PGRMC2, PGRMC2 protein in Bos taurus

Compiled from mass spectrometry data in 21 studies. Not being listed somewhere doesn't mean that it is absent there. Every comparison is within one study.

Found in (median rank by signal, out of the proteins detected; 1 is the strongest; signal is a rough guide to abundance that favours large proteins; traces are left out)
granulosa cells — #360 of 4100 (1 study)
cumulus cells — #350 of 2100 (1 study)
testis — #730 of 4400 (1 study)
submandibular gland — #780 of 3100 (1 study)
kidney — #1200 of 5200 (1 study)
4-6 cell embryo — #730 of 1600 (1 study)
corpus luteum — #770 of 1700 (1 study)
endometrial epithelial cells — #770 of 1700 (1 study)
skeletal muscle — #590 of 940 (1 study)
myoblasts — #1300 of 4800 (1 study)
anterior pituitary — #1200 of 3800 (1 study)
rumen epithelium — #1100 of 3000 (1 study)
8-12 cell embryo — #830 of 1600 (1 study)
embryo — #860 of 1700 (1 study)
MDBK cells (Bos taurus with Caprine alphaherpesvirus 1) — #1200 of 3100 (1 study)
milk somatic cells — #860 of 1500 (1 study)
MDBK cells — #1300 of 3100 (1 study)
blastocyst — #1200 of 2200 (2 studies, 1100 to 1300)
sperm — #1300 of 2500 (1 study)
arcuate nucleus — #2200 of 4300 (1 study)

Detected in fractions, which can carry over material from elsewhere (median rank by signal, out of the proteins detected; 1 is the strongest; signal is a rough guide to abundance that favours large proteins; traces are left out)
rod outer segments, membranes — #240 of 2900 (1 study)
liver, membranes — #190 of 1000 (1 study)
heart, mitochondria — #570 of 3500 (1 study)

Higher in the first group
primary bovine myoblast lines derived from skeletal muscle and expanded in culture | conventional differentiation medium vs undifferentiated myoblasts in myoblast medium | 1.9-fold (n=2)